== lpdA – Dihydrolipoyl dehydrogenase, Staphylococcus aureus ==

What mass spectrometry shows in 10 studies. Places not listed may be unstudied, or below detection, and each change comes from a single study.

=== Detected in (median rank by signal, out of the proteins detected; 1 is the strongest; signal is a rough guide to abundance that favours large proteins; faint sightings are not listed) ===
cultured cells [#35 of 1400 (7 studies, 8 to 69)]

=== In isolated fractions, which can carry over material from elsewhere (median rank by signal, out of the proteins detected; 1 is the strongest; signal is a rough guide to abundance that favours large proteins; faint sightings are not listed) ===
cultured cells, culture medium [#84 of 950 (2 studies, 78 to 91)]
cultured cells, cell surface [#88 of 560 (1 study)]

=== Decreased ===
S. aureus Newman cultured in TSB | crizotinib (0.5x MIC, 1 h) vs untreated | 1.6× (n=3)
secreted proteins from Staphylococcus aureus USA300 LAC cultures grown in TSB | 16 h vs 3 h of growth | 3.9× (n=4)
Staphylococcus aureus JE2 (MRSA) cultures grown on agar | growth in milk vs growth on BHI | 5.1× (n=5)
Staphylococcus aureus JE2 (MRSA) cultures grown on agar | growth in milk vs growth on bovine serum | 3.9× (n=5)